LIAS, lipoic acid synthetase, Sus scrofa

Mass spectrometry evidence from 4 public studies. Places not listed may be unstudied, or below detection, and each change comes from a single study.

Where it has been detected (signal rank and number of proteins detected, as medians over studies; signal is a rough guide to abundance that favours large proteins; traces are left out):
anterior pituitary cells: #2100 of 6400 (1 study)
left ventricle: #2000 of 5000 (1 study)
right ventricle: #2200 of 5000 (1 study)
heart left ventricle: #2000 of 3500 (1 study)
left atrium: #2600 of 5200 (1 study)
right atrium: #2900 of 5200 (1 study)

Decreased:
360 days vs 60 days of age, in backfat of Ningxiang barrow pigs: 1.4x (n=3)